Amuc_1612, NADH dehydrogenase (Quinone), Akkermansia muciniphila [B2ULY8]

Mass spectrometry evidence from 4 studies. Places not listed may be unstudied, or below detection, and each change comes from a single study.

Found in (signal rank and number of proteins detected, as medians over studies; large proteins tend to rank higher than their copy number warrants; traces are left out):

* cultured cells	#200 of 1100 (2 studies, 180 to 220)
* feces (Mus musculus with Bacteroides caecimuris with Akkermansia muciniphila)	#1500 of 3900 (1 study)

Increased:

* added Akkermansia muciniphila vs Bacteroides caecimuris alone, in control mice [feces of gnotobiotic mice colonized with Bacteroides caecimuris]: quantified only in wild type, +Akkermansia (n=6)
* added Akkermansia muciniphila vs Bacteroides caecimuris alone, in Hsp60-deleted mice [feces of gnotobiotic mice colonized with Bacteroides caecimuris]: quantified only in Hsp60 deletion, +Akkermansia (n=6)

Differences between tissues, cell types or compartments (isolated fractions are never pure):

* extracellular vesicles vs EV-free supernatant [secreted fractions of Akkermansia muciniphila culture medium]: 15x lower (n=3)